## Chlorocebus sabaeus N(alpha)-acetyltransferase 50, NatE catalytic subunit (NAA50)

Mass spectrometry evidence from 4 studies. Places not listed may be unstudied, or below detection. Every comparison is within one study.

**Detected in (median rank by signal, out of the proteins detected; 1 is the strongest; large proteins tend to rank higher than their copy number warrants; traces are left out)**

* COS-7 cells | #1300 of 7900 (1 study)
* Vero E6 cells | #1700 of 5100 (2 studies, 620 to 2800)
* Vero E6 cells (Chlorocebus sabaeus with Severe acute respiratory syndrome coronavirus 2) | #1600 of 4400 (3 studies, 550 to 1900)